== Rho GDP dissociation inhibitor (GDI) alpha (arhgdia) in Danio rerio ==

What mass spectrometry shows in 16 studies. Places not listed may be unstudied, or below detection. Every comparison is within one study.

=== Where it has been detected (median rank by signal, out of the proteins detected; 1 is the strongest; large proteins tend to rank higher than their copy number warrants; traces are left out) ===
  larval trunk [#220 of 5700 (1 study)]
  ventricle [#370 of 5000 (1 study)]
  eye [#280 of 2700 (1 study)]
  atrium [#400 of 5300 (1 study)]
  endothelial cells [#390 of 2000 (1 study)]
  heart atrium [#260 of 830 (1 study)]
  heart [#330 of 1200 (1 study)]
  heart ventricle [#210 of 440 (1 study)]
  embryo [#390 of 1000 (2 studies, 320 to 450)]
  sperm [#970 of 4700 (1 study)]
  larva [#860 of 3700 (2 studies, 830 to 900)]
  testis [#480 of 1100 (1 study)]
  telencephalon [#400 of 700 (1 study)]
  PAC2 cells [#1200 of 6400 (1 study)]
  tectum and habenula [#440 of 720 (1 study)]
  liver [#1300 of 5200 (1 study)]